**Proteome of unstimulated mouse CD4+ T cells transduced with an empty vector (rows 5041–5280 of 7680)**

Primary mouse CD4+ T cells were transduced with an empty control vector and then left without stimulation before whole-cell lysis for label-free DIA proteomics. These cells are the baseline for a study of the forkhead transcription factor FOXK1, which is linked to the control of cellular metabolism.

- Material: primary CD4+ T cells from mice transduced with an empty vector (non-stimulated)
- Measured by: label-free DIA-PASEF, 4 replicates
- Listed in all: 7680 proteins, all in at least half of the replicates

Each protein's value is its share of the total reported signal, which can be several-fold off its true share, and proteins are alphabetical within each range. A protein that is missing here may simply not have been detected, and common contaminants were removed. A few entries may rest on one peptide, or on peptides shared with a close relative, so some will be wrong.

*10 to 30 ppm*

| Gene | Protein |
| --- | --- |
| Abhd17a | Alpha/beta hydrolase domain-containing protein 17A |
| Abi2 | Abl interactor 2 |
| Acta2 | Actin, aortic smooth muscle |
| Adat1 | tRNA-specific adenosine deaminase 1 |
| Aen | Apoptosis-enhancing nuclease |
| Afm | Afamin |
| Aim2 | Interferon-inducible protein AIM2 |
| Akr1b7 | Aldo-keto reductase family 1 member B7 |
| Alcam | Activated leukocyte cell adhesion molecule |
| Alg10b | Dol-P-Glc:Glc(2)Man(9)GlcNAc(2)-PP-Dol alpha-1,2-glucosyltransferase |
| Ambra1 | Activating molecule in BECN1-regulated autophagy protein 1 |
| Ankmy2 | Ankyrin repeat and MYND domain-containing protein 2 |
| Anln | Anillin |
| Ano6 | Anoctamin-6 |
| Apobr | Apolipoprotein B receptor |
| Arid4b | AT-rich interactive domain-containing protein 4B |
| Atxn1 | Ataxin-1 |
| Bag4 | BAG family molecular chaperone regulator 4 |
| Bcas3 | BCAS3 microtubule associated cell migration factor |
| Bclaf3 | BCLAF1 and THRAP3 family member 3 |
| Bcs1l | Mitochondrial chaperone BCS1 |
| Bet1 | BET1 homolog |
| Bicra | BRD4-interacting chromatin-remodeling complex-associated protein |
| Bola3 | BolA-like protein 3 |
| Borcs5 | BLOC-1-related complex subunit 5 |
| Brap | BRCA1-associated protein |
| Bub1 | Mitotic checkpoint serine/threonine-protein kinase BUB1 |
| C1qtnf3 | Complement C1q tumor necrosis factor-related protein 3 |
| Cabin1 | Calcineurin binding protein 1 |
| Calhm6 | Calcium homeostasis modulator protein 6 |
| Capn7 | Calpain-7 |
| Cc2d1a | Coiled-coil and C2 domain-containing protein 1A |
| Ccdc127 | Coiled-coil domain-containing protein 127 |
| Ccdc61 | Centrosomal protein CCDC61 |
| Ccdc69 | Coiled-coil domain-containing protein 69 |
| Cd96 | T-cell surface protein tactile |
| Cdc42bpa | Serine/threonine-protein kinase MRCK alpha |
| Cdca7 | Cell division cycle-associated protein 7 |
| Cep192 | Centrosomal protein 192 |
| Chkb | Choline/ethanolamine kinase |
| Ciao3 | Cytosolic iron-sulfur assembly component 3 |
| Clcn5 | H(+)/Cl(-) exchange transporter 5 |
| Col1a1 | Collagen alpha-1(I) chain |
| Commd10 | COMM domain-containing protein 10 |
| Commd5 | COMM domain-containing protein 5 |
| Commd6 | COMM domain-containing protein 6 |
| Commd9 | COMM domain-containing protein 9 |
| Cpm | Carboxypeptidase M |
| Cryl1 | Lambda-crystallin homolog |
| Csnk1g2 | Casein kinase I isoform gamma-2 |
| Cth | Cystathionine gamma-lyase |
| Ctla2a | Protein CTLA-2-alpha |
| Dcp2 | m7GpppN-mRNA hydrolase |
| Dcxr | L-xylulose reductase |
| Ddx19b | RNA helicase |
| Dennd4c | DENN domain-containing protein 4C |
| Dicer1 | Endoribonuclease Dicer |
| Dnajb12 | DnaJ homolog subfamily B member 12 |
| Dnttip1 | Deoxynucleotidyltransferase terminal-interacting protein 1 |
| Dph2 | 2-(3-amino-3-carboxypropyl)histidine synthase subunit 2 |
| Drosha | Ribonuclease 3 |
| Dusp11 | RNA/RNP complex-1-interacting phosphatase |
| E2f3 | Transcription factor E2F3 |
| Ehd2 | EH domain-containing protein 2 |
| Enpp4 | Bis(5'-adenosyl)-triphosphatase enpp4 |
| Epc2 | Enhancer of polycomb homolog 2 |
| Eppk1 | Epiplakin |
| Ercc6 | DNA excision repair protein ERCC-6 |
| Ergic2 | Endoplasmic reticulum-Golgi intermediate compartment protein 2 |
| Ext2 | Exostosin-2 |
| Fam53c | Protein FAM53C |
| Fam91a1 | Protein FAM91A1 |
| Ftsj1 | tRNA (cytidine(32)/guanosine(34)-2'-O)-methyltransferase |
| Gclc | Glutamate--cysteine ligase catalytic subunit |
| Gemin8 | Gem-associated protein 8 |
| Gm12185 | Predicted gene 12185 |
| Gmnn | Geminin |
| Gpn3 | GPN-loop GTPase 3 |
| Haspin | Serine/threonine-protein kinase haspin |
| Hcfc2 | Host cell factor 2 |
| Hmces | Abasic site processing protein HMCES |
| Iba57 | Iron-sulfur cluster assembly factor IBA57, mitochondrial |
| Ifrd2 | Interferon-related developmental regulator 2 |
| Ino80 | Chromatin-remodeling ATPase INO80 |
| Ino80b | INO80 complex subunit B |
| Inpp5f | Phosphatidylinositide phosphatase SAC2 |
| Itga5 | Integrin alpha-5 |
| Itm2a | Integral membrane protein 2A |
| Jade1 | Protein Jade-1 |
| Jmjd7 | Jumonji domain containing 7 |
| Kansl3 | KAT8 regulatory NSL complex subunit 3 |
| Kcnab1 | Voltage-gated potassium channel subunit beta-1 |
| Kctd17 | Potassium channel tetramerisation domain containing 17 |
| Kdm5a | Lysine-specific demethylase 5A |
| Kif1b | Kinesin-like protein KIF1B |
| Lag3 | Lymphocyte activation gene 3 protein |
| Lcat | Phosphatidylcholine-sterol acyltransferase |
| Ldlr | Low-density lipoprotein receptor |
| Letmd1 | LETM1 domain-containing protein 1 |
| Lipe | Hormone-sensitive lipase |
| Lrif1 | Ligand-dependent nuclear receptor-interacting factor 1 |
| Lyst | Lysosomal trafficking regulator |
| Map3k11 | Mitogen-activated protein kinase kinase kinase 11 |
| Map7 | Microtubule-associated protein 7 |
| Mapk6 | Mitogen-activated protein kinase 6 |
| Mcm8 | DNA helicase MCM8 |
| Med27 | Mediator of RNA polymerase II transcription subunit 27 |
| Mettl2 | tRNA N(3)-cytidine methyltransferase METTL2 |
| Mettl5 | rRNA N(6)-adenosine-methyltransferase METTL5 |
| Mfsd5 | Molybdate-anion transporter |
| Mga | MAX gene-associated protein |
| Mgme1 | Mitochondrial genome maintenance exonuclease 1 |
| Mideas | Mitotic deacetylase associated SANT domain protein |
| Mllt1 | Btk-PH-domain binding protein |
| Mocs3 | Adenylyltransferase and sulfurtransferase MOCS3 |
| Mospd2 | Motile sperm domain-containing protein 2 |
| Mrpl42 | Large ribosomal subunit protein mL42 |
| Msl2 | E3 ubiquitin-protein ligase MSL2 |
| Mtmr12 | Myotubularin-related protein 12 |
| Mtnd5 | NADH-ubiquinone oxidoreductase chain 5 |
| Mus81 | Structure-specific endonuclease subunit MUS81 |
| N4bp2 | NEDD4 binding protein 2 |
| Nagk | N-acetyl-D-glucosamine kinase |
| Ndufaf3 | NADH dehydrogenase [ubiquinone] 1 alpha subcomplex assembly factor 3 |
| Neil3 | Endonuclease 8-like 3 |
| Nepro | Nucleolus and neural progenitor protein |
| Nfkbia | NF-kappa-B inhibitor alpha |
| Nktr | NK-tumor recognition protein |
| Nmnat1 | Nicotinamide/nicotinic acid mononucleotide adenylyltransferase 1 |
| Nr1h2 | Oxysterols receptor LXR-beta |
| Nr2c2ap | Nuclear receptor 2C2-associated protein |
| Nr4a3 | Nuclear receptor subfamily 4 group A member 3 |
| Nudt19 | Acyl-coenzyme A diphosphatase NUDT19 |
| Osbpl11 | Oxysterol-binding protein-related protein 11 |
| Pced1b | PC-esterase domain-containing protein 1B |
| Pcmtd2 | Protein-L-isoaspartate O-methyltransferase domain-containing protein 2 |
| Pde6d | Retinal rod rhodopsin-sensitive cGMP 3',5'-cyclic phosphodiesterase subunit delta |
| Peli1 | E3 ubiquitin-protein ligase pellino homolog 1 |
| Pex5 | Peroxisomal targeting signal 1 receptor |
| Pgs1 | CDP-diacylglycerol--glycerol-3-phosphate 3-phosphatidyltransferase, mitochondrial |
| Phf20l1 | PHD finger protein 20-like protein 1 |
| Pi4k2a | Phosphatidylinositol 4-kinase type 2-alpha |
| Pip4p2 | Type 2 phosphatidylinositol 4,5-bisphosphate 4-phosphatase |
| Plek | Pleckstrin |
| Plekha5 | Pleckstrin homology domain containing, family A member 5 |
| Plod3 | Multifunctional procollagen lysine hydroxylase and glycosyltransferase LH3 |
| Pmf1 | Polyamine-modulated factor 1 |
| Pms1 | PMS1 homolog 1, mismatch repair system component |
| Poc1a | POC1 centriolar protein homolog A |
| Polr2j | DNA-directed RNA polymerase II subunit RPB11 |
| Polr3b | DNA-directed RNA polymerase III subunit RPC2 |
| Polr3f | DNA-directed RNA polymerase III subunit RPC6 |
| Pot1 | Protection of telomeres protein 1 |
| Prorsd1 | Prolyl-tRNA synthetase associated domain-containing protein 1 |
| Psmc3ip | Homologous-pairing protein 2 homolog |
| Ptar1 | Protein prenyltransferase alpha subunit repeat containing 1 |
| Pusl1 | tRNA pseudouridine synthase-like 1 |
| Pxk | PX domain-containing protein kinase-like protein |
| Q8VE95 | UPF0598 protein C8orf82 homolog |
| Qpctl | Glutaminyl-peptide cyclotransferase-like protein |
| Rab11fip1 | RAB11 family interacting protein 1 (class I) |
| Rab28 | Ras-related protein Rab-28 |
| Rab29 | Ras-related protein Rab |
| Rabac1 | Prenylated Rab acceptor protein 1 |
| Rad17 | Cell cycle checkpoint protein RAD17 |
| Ralb | Ras-related protein Ral-B |
| Ralbp1 | RalA-binding protein 1 |
| Rasa2 | Ras GTPase-activating protein 2 |
| Rbm15b | Putative RNA-binding protein 15B |
| Rcan3 | Calcipressin-3 |
| Rchy1 | RING finger and CHY zinc finger domain-containing protein 1 |
| Rdh14 | Retinol dehydrogenase 14 |
| Retreg1 | Reticulophagy regulator 1 |
| Rgs19 | GAIP/RGS19 short isoform |
| Riok2 | Serine/threonine-protein kinase RIO2 |
| Rnf10 | E3 ubiquitin-protein ligase RNF10 |
| Rnf25 | E3 ubiquitin-protein ligase RNF25 |
| Rp2 | Protein XRP2 |
| Rpap1 | RNA polymerase II-associated protein 1 |
| Rps6ka5 | Ribosomal protein S6 kinase alpha-5 |
| Rpusd4 | Pseudouridylate synthase RPUSD4, mitochondrial |
| Rrad | GTP-binding protein RAD |
| Rxrb | Retinoic acid receptor RXR-beta |
| Samd9l | Sterile alpha motif domain-containing protein 9-like |
| Sclt1 | Sodium channel and clathrin linker 1 |
| Sec61g | Protein transport protein Sec61 subunit gamma |
| Sema4a | Semaphorin-4A |
| Septin8 | Septin-8 |
| Serpinb1a | Leukocyte elastase inhibitor A |
| Setd6 | N-lysine methyltransferase SETD6 |
| Sfxn2 | Sideroflexin-2 |
| Sgf29 | SAGA-associated factor 29 |
| Slc15a4 | Solute carrier family 15 member 4 |
| Slmap | Sarcolemmal membrane-associated protein |
| Smarcal1 | SWI/SNF-related matrix-associated actin-dependent regulator of chromatin subfamily A-like protein 1 |
| Smdt1 | Essential MCU regulator, mitochondrial |
| Smpdl3a | Cyclic GMP-AMP phosphodiesterase SMPDL3A |
| Spdl1 | Protein Spindly |
| Spen | Spen family transcription repressor |
| Stambp | STAM-binding protein |
| Stk11ip | Serine/threonine-protein kinase 11-interacting protein |
| Strada | STE20-related kinase adapter protein alpha |
| Tab1 | TGF-beta-activated kinase 1 and MAP3K7-binding protein 1 |
| Tada1 | Transcriptional adapter 1 |
| Taf10 | Transcription initiation factor TFIID subunit 10 |
| Tbc1d9b | TBC1 domain family member 9B |
| Tgs1 | Trimethylguanosine synthase |
| Thbs4 | Thrombospondin-4 |
| Tmc6 | Transmembrane channel-like protein 6 |
| Tmem177 | Transmembrane protein 177 |
| Tmem201 | Transmembrane protein 201 |
| Tmem237 | Transmembrane protein 237 |
| Tmppe | Transmembrane protein with metallophosphoesterase domain |
| Tnfrsf9 | Tumor necrosis factor receptor superfamily member 9 |
| Tpcn1 | Two pore calcium channel protein 1 |
| Traf5 | TNF receptor-associated factor 5 |
| Trappc2 | Trafficking protein particle complex subunit 2 |
| Trip11 | Thyroid hormone receptor interactor 11 |
| Trub1 | Pseudouridylate synthase TRUB1 |
| Tspan6 | Tetraspanin-6 |
| Ttf1 | Transcription termination factor 1 |
| Uap1 | UDP-N-acetylhexosamine pyrophosphorylase |
| Ubn1 | Ubinuclein-1 |
| Unc119 | Protein unc-119 homolog A |
| Unk | RING finger protein unkempt homolog |
| Upf3b | UPF3 regulator of nonsense transcripts homolog B (yeast) |
| Vps13a | Intermembrane lipid transfer protein VPS13A |
| Vps18 | Vacuolar protein sorting-associated protein 18 homolog |
| Vps4a | Vacuolar protein sorting-associated protein 4A |
| Wdr11 | WD repeat-containing protein 11 |
| Wdr81 | WD repeat-containing protein 81 |
| Wdr91 | WD repeat-containing protein 91 |
| Wrap73 | WD repeat-containing protein WRAP73 |
| Xpa | DNA repair protein complementing XP-A cells homolog |
| Yipf3 | Protein YIPF3 |
| Yrdc | Threonylcarbamoyl-AMP synthase |
| Zdhhc13 | Palmitoyltransferase ZDHHC13 |
| Zer1 | Protein zer-1 homolog |
| Znf687 | Zinc finger protein 687 |
| Znrf2 | E3 ubiquitin-protein ligase ZNRF2 |